## PSMA6 (Proteasome subunit alpha type), Felis catus

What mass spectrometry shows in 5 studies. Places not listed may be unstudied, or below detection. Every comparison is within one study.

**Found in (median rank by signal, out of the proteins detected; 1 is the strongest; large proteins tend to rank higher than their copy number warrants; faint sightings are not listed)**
* oocytes	#600 of 3200 (1 study)
* renal cortex	#570 of 2600 (1 study)
* blood serum	#510 of 1600 (1 study)
* renal medulla	#660 of 2400 (1 study)
* brain	#750 of 1300 (1 study)
* connective tissue	#960 of 1800 (1 study)
* skeletal muscle	#1100 of 2100 (1 study)